# PP_1838 (Sulfatase N-terminal domain-containing protein), Pseudomonas putida

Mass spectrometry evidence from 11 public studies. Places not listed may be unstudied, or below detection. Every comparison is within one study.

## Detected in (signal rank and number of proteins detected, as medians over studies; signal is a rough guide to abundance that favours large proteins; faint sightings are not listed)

cultured cells	no. 940 of 2000 (11 studies, middle half 850 to 1200)

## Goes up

Pseudomonas putida KT2440 strain HGL0640 cultured in M9 glucose medium; isoprenol vs no isoprenol: 1.8× (n=3)

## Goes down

engineered Pseudomonas putida KT2440 strain grown in M9 minimal medium; L-malate added to D-alanine vs D-alanine alone: 4.7× (n=3)
cells of engineered Pseudomonas putida KT2440 strains; high sugar mixture vs glucose minimal medium, evolved strain LSM1: 3.1× (n=4)

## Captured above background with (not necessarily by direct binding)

Pseudomonas putida KT2440 cells labeled in situ and enriched on streptavidin; PQQ2 probe vs native PQQ: 2.5× (n=4)